l2hgdh (L-2-hydroxyglutarate dehydrogenase) in Danio rerio

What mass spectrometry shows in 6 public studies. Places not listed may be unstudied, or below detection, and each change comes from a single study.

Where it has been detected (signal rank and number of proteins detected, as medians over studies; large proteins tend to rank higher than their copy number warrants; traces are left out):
* embryo [rank 770 of 3800 (1 study)]
* ventricle [rank 980 of 5000 (1 study)]
* liver [rank 1300 of 5200 (1 study)]
* atrium [rank 1400 of 5300 (1 study)]
* gastrointestinal tract [rank 1000 of 1700 (1 study)]
* larval trunk [rank 3700 of 5700 (1 study)]

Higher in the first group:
* zebrafish PAC2 embryonic cell line cultured cells; day 18 (early stationary phase) vs day 7 (mid-exponential phase): 2-fold (n=3)